== Vibrio cholerae VC_0490, Plasmid-related protein ==

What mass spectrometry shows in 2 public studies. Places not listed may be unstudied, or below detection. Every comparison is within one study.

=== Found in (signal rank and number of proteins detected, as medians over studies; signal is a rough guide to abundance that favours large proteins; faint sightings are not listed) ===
- cultured cells: #290 of 2200 (1 study)

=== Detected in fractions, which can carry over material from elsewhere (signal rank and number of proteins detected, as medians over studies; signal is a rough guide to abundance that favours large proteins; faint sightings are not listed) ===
- cultured cells, membranes: #120 of 1700 (1 study)

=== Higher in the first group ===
- Vibrio cholerae cells | luxO knockout vs wild type | 1.3× (n=4)